**A0A147BGY7 (Putative lamin b receptor) in Ixodes ricinus**

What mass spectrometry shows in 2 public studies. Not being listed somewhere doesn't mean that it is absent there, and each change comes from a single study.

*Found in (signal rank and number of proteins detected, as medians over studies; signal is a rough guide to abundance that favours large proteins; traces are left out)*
midgut; rank 540 of 940 (2 studies, 420 to 660)

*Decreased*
midgut of Ixodes ricinus nymphs | two days of feeding vs unfed | quantified only in unfed (n=3)
midgut of Ixodes ricinus nymphs | fully fed vs unfed | quantified only in unfed (n=3)
midgut of adult female Ixodes ricinus ticks | 3 days of feeding vs unfed | quantified only in Unfed (n=3)
midgut of adult female Ixodes ricinus ticks | 5 days of feeding vs unfed | quantified only in Unfed (n=3)